**rpl30 50S ribosomal protein L30 in Haloferax volcanii [HVO_2543]**

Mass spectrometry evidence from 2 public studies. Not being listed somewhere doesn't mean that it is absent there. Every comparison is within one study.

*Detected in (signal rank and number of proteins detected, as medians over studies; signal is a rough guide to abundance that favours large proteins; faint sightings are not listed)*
- cultured cells — rank 12 of 2200 (1 study)

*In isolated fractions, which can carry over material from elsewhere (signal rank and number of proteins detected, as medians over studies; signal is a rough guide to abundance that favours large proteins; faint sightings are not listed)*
- cultured cells, membranes — rank 5 of 2200 (1 study)
- cultured cells, soluble fraction — rank 28 of 2200 (1 study)